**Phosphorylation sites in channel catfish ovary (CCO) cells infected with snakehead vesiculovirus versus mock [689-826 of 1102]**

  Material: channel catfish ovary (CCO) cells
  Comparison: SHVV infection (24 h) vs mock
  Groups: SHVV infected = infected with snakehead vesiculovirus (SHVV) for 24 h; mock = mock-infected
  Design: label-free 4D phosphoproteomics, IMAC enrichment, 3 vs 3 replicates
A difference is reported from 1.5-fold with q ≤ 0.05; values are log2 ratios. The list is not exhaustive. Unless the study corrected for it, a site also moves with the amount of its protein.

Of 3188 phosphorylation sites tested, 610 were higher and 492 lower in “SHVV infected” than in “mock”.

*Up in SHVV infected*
  CSC1-like protein 2 isoform X2 (TMEM63A S97) [W5UK26]	+1.0, q=4e-05
  death-inducer obliterator 1-like isoform X7 (LOC108254841 S512) [A0A2D0PKW4]	+1.0, q=0.0002
  M-phase phosphoprotein 8 isoform X2 (mphosph8 T610) [A0A2D0R635]	+1.0, q=0.0009
  Glycogen [starch] synthase (GYS1 S691) [W5UFC0]	+1.0, q=6e-05
  peptidyl-prolyl cis-trans isomerase G isoform X3 (ppig S404) [A0A2D0RY02]	+1.0, q=0.002
  Coiled-coil domain-containing protein 71 (Ccdc71 S339) [W5U7D7]	+1.0, q=0.001
  Phospholipid-transporting ATPase (atp8a1 S29) [A0A2D0RHL6]	+1.0, q=0.0002
  SWI/SNF-related matrix-associated actin-dependent regulator of chromatin subfamily A containing DEAD/H box 1 (smarcad1 S175 and/or S179) [A0A2D0R2S8]	+1.0, q=0.0006
  double-stranded RNA-binding protein Staufen homolog 1 isoform X4 (stau1 S371) [A0A2D0RYQ7]	+1.0, q=0.002
  uncharacterized protein KIAA1109 homolog isoform X10 (kiaa1109 S2706) [A0A2D0QLY1]	+1.0, q=0.0002
  Gap junction protein (gja1 S349) [W5U8F1]	+1.0, q=0.009
  RING finger and transmembrane domain-containing protein 2 (RNFT2 S130) [W5U789]	+1.0, q=0.0002
  host cell factor 1 isoform X4 (hcfc1 S653) [A0A2D0QZH0]	+1.0, q=0.0004
  protein NDRG1-like (LOC108257201 T326) [A0A2D0PW52]	+1.0, q=0.03
  E3 ubiquitin-protein ligase HUWE1 isoform X10 (huwe1 S3799) [A0A2D0SII2]	+1.0, q=0.0005
  TRAF2 and NCK-interacting protein kinase-like isoform X1 (LOC108258915 S720) [A0A2D0Q531]	+1.0, q=0.0004
  cyclin-Y-like protein 1 isoform X4 (ccnyl1 S289) [A0A2D0R770]	+1.0, q=7e-05
  protein canopy homolog 4 isoform X5 (cnpy4 S19) [A0A2D0R8S3]	+1.0, q=6e-05
  PDZ and LIM domain protein 2 (Pdlim2 S218) [W5UEX6]	+1.0, q=0.0005
  canalicular multispecific organic anion transporter 2 isoform X2 (abcc3 S1151) [A0A2D0S953]	+1.0, q=0.001
  THO complex subunit 4 isoform X3 (alyref S235) [A0A2D0T1B9]	+0.9, q=7e-05
  tripartite motif-containing protein 14-like isoform X2 (LOC108275349 S39) [A0A2D0SFW9]	+0.9, q=0.02
  protocadherin-1-like isoform X1 (LOC108268860 S934) [A0A2D0RHK8]	+0.9, q=3e-05
  synaptobrevin homolog YKT6 (ykt6 S155) [A0A2D0SP23]	+0.9, q=0.04
  paired amphipathic helix protein Sin3a-like isoform X2 (LOC108259192 S939) [A0A2D0Q952]	+0.9, q=0.0005
  dihydropyrimidinase-related protein 2-like isoform X3 (LOC108266046 T409) [A0A2D0R1H0]	+0.9, q=0.0001
  mitochondrial import receptor subunit tom20-like protein (TOM20 S139) [E3TEB4]	+0.9, q=0.0002
  E3 ubiquitin-protein ligase RFWD2 isoform X2 (rfwd2 S52) [A0A2D0RDV6]	+0.9, q=0.0001
  protein Smaug homolog 1 isoform X2 (samd4a S173) [A0A2D0RL77]	+0.9, q=0.002
  cingulin-like protein 1 (cgnl1 S582) [A0A2D0Q7J1]	+0.9, q=8e-05
  gamma-glutamyltransferase 7 (ggt7 S89) [A0A2D0SJH6]	+0.9, q=0.0004
  disks large homolog 5 isoform X5 (dlg5 S937) [A0A2D0QLW0]	+0.9, q=0.0004
  stromal interaction molecule 1-like (LOC108277929 S507) [A0A2D0SVC6]	+0.9, q=0.0004
  BMP-2-inducible protein kinase isoform X3 (bmp2k S974) [A0A2D0PN29]	+0.9, q=0.03
  death-inducer obliterator 1 (dido1 S1584) [A0A2D0SJS4]	+0.9, q=0.0003
  DNA-directed RNA polymerase subunit (Polr2a S1890) [W5UD45]	+0.9, q=5e-05
  lysosome membrane protein 2 (scarb2 S523) [A0A2D0PLR2]	+0.9, q=0.003
  GTPase-activating protein and VPS9 domain-containing protein 1-like isoform X4 (LOC108265693 S984) [A0A2D0R186]	+0.9, q=0.001
  telomere-associated protein RIF1 (rif1 S2120) [A0A2D0R3U2]	+0.9, q=0.003
  ubiquitin carboxyl-terminal hydrolase 24 isoform X2 (usp24 S1268) [A0A2D0PXZ7]	+0.9, q=0.001
  Elongation factor 1-alpha (LOC100526699 S291) [A0A2D0PXG5]	+0.9, q=0.01
  coiled-coil domain-containing protein 130 (ccdc130 S40) [A0A2D0QAM7]	+0.9, q=0.0002
  CLIP-associating protein 2 isoform X4 (clasp2 S597) [A0A2D0PVI3]	+0.9, q=0.02
  nuclease-sensitive element-binding protein 1 (ybx1 S166) [A0A2D0QYP5]	+0.9, q=0.0007
  cyclic AMP-responsive element-binding protein 1 (creb1 S125) [A0A2D0R6Z2]	+0.9, q=5e-05
  myristoylated alanine-rich C-kinase substrate (marcks S20) [A0A2D0PNZ9]	+0.9, q=0.02
  protein FAM65A isoform X3 (fam65a S21) [A0A2D0QSD7]	+0.9, q=6e-05
  Chloride intracellular channel protein (CLIC4 S165) [W5UG22]	+0.9, q=0.0003
  pleckstrin homology-like domain family B member 1 isoform X10 (LOC108260305 S872) [A0A2D0QE17]	+0.9, q=0.003
  DNA helicase (mcm5 S330) [A0A2D0SWL2]	+0.9, q=8e-05
  cold-inducible RNA-binding protein B-like isoform X1 (LOC108271114 S162) [A0A2D0RUN5]	+0.9, q=0.0002
  microtubule-associated serine/threonine-protein kinase 1 isoform X3 (mast1 S742) [A0A2D0S4B9]	+0.9, q=0.0007
  UHRF1-binding protein 1-like isoform X2 (uhrf1bp1l S414) [A0A2D0SCX7]	+0.9, q=0.01
  kelch-like protein 13 isoform X5 (klhl13 S616) [A0A2D0QBB5]	+0.9, q=0.02
  Serine/threonine-protein kinase MRCK beta (Cdc42bpb T1005) [W5UGC5]	+0.9, q=0.0002
  heat shock protein HSP 90-alpha 1 (LOC108257813 S254) [A0A2D0PZB1]	+0.9, q=0.002
  tRNA (Cytosine(34)-C(5))-methyltransferase (nsun2 S21) [A0A2D0S5B1]	+0.9, q=0.001
  Homeobox protein cut-like (cux1 S1307) [A0A2D0T7X4]	+0.9, q=0.002
  neuronal migration protein doublecortin (dcx S332) [A0A2D0QED5]	+0.9, q=0.006
  plasminogen activator inhibitor 1 RNA-binding protein-like isoform X2 (LOC108267904 S294) [A0A2D0RBI0]	+0.9, q=0.002
  forkhead box protein K2 isoform X2 (foxk2 S389) [A0A2D0SAA3]	+0.9, q=0.0001
  CSC1-like protein 2 isoform X2 (TMEM63A S85) [W5UK26]	+0.9, q=0.0009
  TBC1 domain family member 2B isoform X2 (tbc1d2b S276) [A0A2D0SER0]	+0.9, q=0.004
  Kinesin-associated protein 3 (KIFAP3 S60) [W5UGF1]	+0.9, q=0.002
  tropomyosin alpha-4 chain-like isoform X4 (LOC108280645 S169) [A0A2D0T9L8]	+0.9, q=0.0004
  E3 ubiquitin-protein ligase RNF31 (rnf31 S431) [A0A2D0T7M8]	+0.9, q=0.0002
  Serine/threonine protein phosphatase 2A regulatory subunit (ppp2r5d S576) [A0A2D0QNA5]	+0.9, q=0.004
  lipoma-preferred partner homolog (LOC108271779 S36) [A0A2D0RYI3]	+0.9, q=5e-05
  transforming growth factor beta-1-induced transcript 1 protein isoform X1 (tgfb1i1 S15) [A0A2D0S8P1]	+0.9, q=0.002

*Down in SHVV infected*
  pericentriolar material 1 protein (pcm1 S1718) [A0A2D0QDQ0]	-0.7, q=0.0002
  rho GTPase-activating protein 5 (arhgap5 S1169) [A0A2D0RPZ8]	-0.7, q=0.0004
  NF-kappa-B-activating protein (nkap S139) [A0A2D0RKW4]	-0.7, q=0.0003
  rho GTPase-activating protein 21-like isoform X3 (LOC108267702 S559) [A0A2D0RBK9]	-0.7, q=0.005
  Serine/threonine-protein kinase (prkd3 S729) [A0A2D0PZ74]	-0.7, q=0.002
  protein sidekick-2-like isoform X3 (LOC108261013 S2015) [A0A2D0QHL6]	-0.7, q=0.0002
  ankyrin repeat and KH domain-containing protein 1-like isoform X9 (LOC108278891 S26) [A0A2D0SZH4]	-0.7, q=0.002
  eukaryotic translation initiation factor 4 gamma 1 isoform X1 (eif4g1 S767) [A0A2D0STG8]	-0.7, q=0.002
  AT-rich interactive domain-containing protein 1A isoform X2 (arid1a S635) [A0A2D0RN99]	-0.7, q=0.0009
  Spectrin beta chain (LOC108270927 S2315) [A0A2D0RSF7]	-0.7, q=0.001
  serine/arginine repetitive matrix protein 2-like (LOC108280305 T799) [A0A2D0T740]	-0.7, q=0.04
  protein NLRC3-like isoform X1 (LOC108280083 S27) [A0A2D0T687]	-0.7, q=0.001
  protein capicua homolog isoform X2 (LOC108272903 S1406) [A0A2D0S470]	-0.7, q=0.003
  protein CDV3 homolog isoform X2 (cdv3 S42) [A0A2D0PRH8]	-0.7, q=0.0006
  E3 ubiquitin-protein ligase PDZRN3 isoform X2 (pdzrn3 S773) [A0A2D0S028]	-0.7, q=0.0003
  caspase activity and apoptosis inhibitor 1 (caap1 S132) [A0A2D0QFS2]	-0.7, q=0.0005
  Forkhead box protein J3 (FOXJ3 S207) [W5UEL8]	-0.7, q=0.0009
  tetratricopeptide repeat protein 14 isoform X2 (ttc14 S567) [A0A2D0RTS7]	-0.7, q=0.01
  Anion exchange protein (LOC108256322 S87) [A0A2D0PR89]	-0.7, q=0.0002
  MKL/myocardin-like protein 1 (LOC108273766 S160) [A0A2D0S7P3]	-0.7, q=0.0008
  cyclin-dependent kinase 13 (cdk13 S360) [A0A2D0RXE6]	-0.7, q=0.0002
  E3 ubiquitin-protein ligase UBR4 isoform X9 (ubr4 S345) [A0A2D0SIJ4]	-0.7, q=0.0008
  myocyte-specific enhancer factor 2D isoform X8 (mef2d S444) [A0A2D0RDP2]	-0.7, q=0.002
  E3 ubiquitin-protein ligase RBBP6 isoform X2 (rbbp6 T981) [A0A2D0SZQ1]	-0.7, q=0.002
  E3 ubiquitin-protein ligase MYCBP2 isoform X17 (mycbp2 S2690) [A0A2D0R4K7]	-0.7, q=0.0006
  centrosomal protein of 170 kDa isoform X11 (cep170 S571) [A0A2D0QMU2]	-0.7, q=0.001
  caldesmon isoform X3 (cald1 S224) [A0A2D0T3S0]	-0.7, q=0.003
  phosphoribosyl pyrophosphate synthase-associated protein 2 (prpsap2 S215) [A0A2D0PX66]	-0.7, q=0.0002
  Protein phosphatase 1 regulatory subunit (LOC108274702 S314) [A0A2D0SCL4]	-0.7, q=0.0001
  CAP-Gly domain-containing linker protein 1 isoform X3 (clip1 S288) [A0A2D0PNF8]	-0.7, q=0.0004
  FACT complex subunit SSRP1 (LOC108262778 S447) [A0A2D0QMB2]	-0.7, q=0.0004
  proliferation-associated protein 2G4-like (LOC108276026 S2) [A0A2D0SJ98]	-0.7, q=0.03
  death-inducer obliterator 1-like isoform X7 (LOC108254841 S2193) [A0A2D0PKW4]	-0.7, q=0.0005
  Tyrosine-protein phosphatase non-receptor type 13 (ptpn13 S1145) [A0A2D0SZM7]	-0.7, q=0.0001
  kinesin-like protein KIF1C (LOC108275686 S1192) [A0A2D0SHX5]	-0.7, q=0.004
  Tyrosine-protein phosphatase non-receptor type 12 (ptpn12 S531) [A0A2D0SDP0]	-0.7, q=7e-05
  Histone-lysine N-methyltransferase (kmt2c S3749) [A0A2D0S4X2]	-0.7, q=0.005
  Serine/threonine-protein kinase (prkd3 S214) [A0A2D0PZ74]	-0.7, q=0.02
  regulator of microtubule dynamics protein 3 (rmdn3 S46) [A0A2D0PJH1]	-0.7, q=0.0004
  rab GTPase-activating protein 1-like isoform X2 (rabgap1l S464) [A0A2D0RSA6]	-0.7, q=0.01
  NACHT, LRR and PYD domains-containing protein 3-like (LOC108263642 S112) [A0A2D0QR09]	-0.7, q=0.005
  islet cell autoantigen 1-like protein isoform X2 (LOC108272898 S363) [A0A2D0S460]	-0.7, q=0.04
  steroid hormone receptor ERR1 (esrra S55) [A0A2D0SYS7]	-0.7, q=0.007
  protein TFG (tfg S118) [A0A2D0R6G0]	-0.7, q=0.0003
  1-phosphatidylinositol 4,5-bisphosphate phosphodiesterase (LOC108267602 S1089) [A0A2D0RBT4]	-0.7, q=0.003
  autophagy-related protein 2 homolog B (atg2b S833) [A0A2D0RPF6]	-0.7, q=0.003
  E3 ubiquitin-protein ligase RNF34-like isoform X2 (LOC108264913 S303) [A0A2D0QVR1]	-0.7, q=0.0003
  zinc finger CCCH domain-containing protein 13 isoform X2 (zc3h13 S1163) [A0A2D0Q5J2]	-0.7, q=0.003
  serine/threonine-protein kinase ULK1 isoform X4 (ulk1 S325) [A0A2D0T0B7]	-0.7, q=0.0003
  protein FAM117B isoform X1 (fam117b S495) [A0A2D0R3E0]	-0.7, q=0.0001
  FACT complex subunit SSRP1 (LOC108262778 S445) [A0A2D0QMB2]	-0.7, q=0.0009
  Protein argonaute-3 (LOC108272767 S825) [W5UE45]	-0.7, q=0.0002
  afadin isoform X3 (afdn S1061) [A0A2D0Q0M7]	-0.7, q=0.005
  protein NDRG1-like (LOC108257201 S361) [A0A2D0PW52]	-0.7, q=0.0007
  Formin-binding protein 4 (FNBP4 S18) [W5UJR1]	-0.7, q=0.0006
  Elongation factor 1-alpha (LOC100526699 S440) [A0A2D0PXG5]	-0.7, q=0.004
  Non-specific serine/threonine protein kinase (PAK2 S135) [W5UM00]	-0.7, q=0.01
  PAS domain-containing serine/threonine-protein kinase isoform X2 (pask S705) [A0A2D0TA41]	-0.7, q=0.0002
  pre-mRNA 3' end processing protein WDR33 isoform X2 (wdr33 S976) [A0A2D0T851]	-0.7, q=0.01
  ATP-dependent RNA helicase DHX29 (dhx29 S236) [A0A2D0SSF3]	-0.7, q=0.002
  chromodomain-helicase-DNA-binding protein 4-like (LOC108262761 S1625) [A0A2D0QLG0]	-0.7, q=0.02
  homeobox protein Meis1 isoform X3 (LOC108263472 S195) [A0A2D0QMN9]	-0.7, q=0.0005
  vinexin-like isoform X3 (LOC108265711 S244) [A0A2D0QZU6]	-0.7, q=0.01
  Signal transducer and activator of transcription (stat3 S732) [A0A2D0T2E7]	-0.7, q=0.002
  M-phase phosphoprotein 8 isoform X2 (mphosph8 S13) [A0A2D0R635]	-0.7, q=0.003
  RNA polymerase II subunit A C-terminal domain phosphatase (ctdp1 S838) [A0A2D0S4N7]	-0.7, q=0.0008
  membrane-associated progesterone receptor component 2 (pgrmc2 S185) [A0A2D0RQF0]	-0.7, q=0.0004
  Non-specific serine/threonine protein kinase (pak4 S223) [A0A2D0SWF0]	-0.7, q=0.002
  zinc finger CCCH domain-containing protein 13 isoform X2 (zc3h13 T284) [A0A2D0Q5J2]	-0.7, q=0.002